Mus musculus Vps54, Vacuolar protein sorting-associated protein 54

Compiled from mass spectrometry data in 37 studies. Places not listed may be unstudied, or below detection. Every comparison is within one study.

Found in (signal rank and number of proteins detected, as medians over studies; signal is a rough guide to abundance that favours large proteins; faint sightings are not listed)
- Hepa 1-6 cells; rank 2300 of 7800 (1 study)
- blood progenitor cells; rank 2700 of 8300 (1 study)
- full-grown oocytes; rank 2600 of 4200 (1 study)
- intestinal epithelial cells; rank 3600 of 7300 (1 study)
- embryonic stem cells; rank 3800 of 7700 (2 studies, 2200 to 5400)
- colon epithelial cells; rank 3700 of 7300 (2 studies, 3200 to 4300)
- brown adipose tissue; rank 3200 of 5300 (1 study)
- mini-oocytes; rank 3500 of 6000 (1 study)
- bone marrow-derived macrophages; rank 3700 of 6100 (1 study)
- CGR8 cells; rank 3900 of 6000 (1 study)
- podocytes; rank 4500 of 7400 (1 study)
- spinal cord macrophages; rank 5000 of 8400 (1 study)
- primary neurons; rank 5400 of 9200 (1 study)
- cortical neurons; rank 5200 of 8600 (1 study)
- microglia; rank 4800 of 7400 (1 study)
- CD8+ T cells; rank 5200 of 7900 (1 study)
- kidney; rank 5400 of 8600 (2 studies, 4600 to 6200)
- liver; rank 5600 of 8700 (4 studies, 4700 to 6200)
- pancreatic islets; rank 5500 of 8500 (2 studies)
- colon; rank 5700 of 8800 (1 study)
- lung; rank 5500 of 8200 (2 studies, 4500 to 6400)
- MIN6 cells; rank 5600 of 8300 (1 study)
- brain; rank 6400 of 10000 (2 studies, 5900 to 7000)
- glomeruli; rank 6800 of 9700 (1 study)

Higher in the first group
- TLR9 ligand added vs none, in wild-type B cells stimulated with anti-IgM and anti-CD40 [splenic CD23+ B cells from mice, purified and stimulated in vitro]: 2× (n=4)
- TLR9 ligand added vs none, in Rock1 knockout B cells stimulated with anti-IgM and anti-CD40 [splenic CD23+ B cells from mice, purified and stimulated in vitro]: 1.7× (n=4)
- 2i + LIF medium vs serum + LIF medium [46C mouse embryonic stem cells]: 1.8× (n=2)
- CCl4 vs olive oil control [liver of male C57BL/6 mice]: 1.4× (n=3)
- CpG vs mock [MutuDC dendritic cell line from mouse]: 2.1× (n=3)

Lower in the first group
- wild-type C. rodentium-attached cells (6 dpi) vs uninfected [EpCAM+ colonic epithelial cells sorted from distal colon of C57BL/6 mice]: 1.7× (n=3)
- CRM12 C. rodentium-attached cells (6 dpi) vs uninfected [EpCAM+ colonic epithelial cells sorted from distal colon of C57BL/6 mice]: 1.7× (n=3)
- CYLD-deficient vs wild-type, day 3 of reprogramming [mouse embryonic fibroblasts and early iPSC colonies during reprogramming with Yamanaka factors]: 3.6× (n=3)
- CYLD-deficient vs wild-type, day 4 of reprogramming [mouse embryonic fibroblasts and early iPSC colonies during reprogramming with Yamanaka factors]: 3.8× (n=3)
- wild-type Citrobacter rodentium infection vs uninfected [intestinal epithelial cells isolated from the colon of mice]: 1.4× (n=2)
- IgE and IL-4 vs untreated [cultured primary mouse mast cells]: quantified only in untreated (n=4)
- IgE, IL-4 and IL-33 vs untreated [cultured primary mouse mast cells]: quantified only in untreated (n=4)
- 4F mini-oocytes (day 21) vs in vivo fully grown oocytes [oocyte-like cells (mini-oocytes) induced in culture from mouse embryonic stem cells vs fully grown oocytes collected from ovaries of mice]: 1.5× (n=3)

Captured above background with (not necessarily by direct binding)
- Homer1 intrabody-TurboID vs control TurboID [biotinylated proteins captured from hippocampal CA1 pyramidal neurons of mice]: quantified only in Homer1-TurboID (n=4)
- BIN1 isoform 1-TurboID vs cytosolic TurboID proximity labeling [streptavidin pull-downs of TurboID-biotinylated proteins from mouse N2a neuroblastoma cells stably expressing TurboID, labelled with 50 µM biotin for 30 min]: 13× (n=3)